**Uncharacterized protein (CTHT_0033440), Chaetomium thermophilum [G0S5S4]**

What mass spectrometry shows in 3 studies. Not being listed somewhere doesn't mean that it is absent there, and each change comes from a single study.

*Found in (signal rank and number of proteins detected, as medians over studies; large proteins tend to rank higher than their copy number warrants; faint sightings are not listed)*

- mycelium; no. 1900 of 3700 (1 study)
- cultured cells; no. 2200 of 5000 (1 study)

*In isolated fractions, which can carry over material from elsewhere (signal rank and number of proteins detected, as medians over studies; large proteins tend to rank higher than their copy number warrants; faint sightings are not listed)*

- cultured cells, high-molecular-weight SEC fractions; no. 600 of 3000 (1 study)